Title: SCO2695 Sulfatase-modifying factor enzyme-like domain-containing protein in Streptomyces coelicolor

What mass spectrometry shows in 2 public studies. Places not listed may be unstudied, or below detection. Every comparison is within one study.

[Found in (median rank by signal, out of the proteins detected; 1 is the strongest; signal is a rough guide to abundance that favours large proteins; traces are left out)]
cultured cells | rank 1100 of 2000 (1 study)

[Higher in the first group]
strain 2H1A vs wild type, in Streptomyces coelicolor colonies grown on SFM agar: 1.6x (n=3)
strain 2H1I vs wild type, in Streptomyces coelicolor colonies grown on SFM agar: 1.8x (n=3)
strain 8H1B vs wild type, in Streptomyces coelicolor colonies grown on SFM agar: 1.7x (n=3)
strain 9H1A vs wild type, in Streptomyces coelicolor colonies grown on SFM agar: 2.3x (n=3)
atrA overexpression vs empty vector, both in scbA deletion strain, 27 h, in Streptomyces coelicolor A3(2) scbA deletion strains grown on solid 79NG medium: 30x (n=3)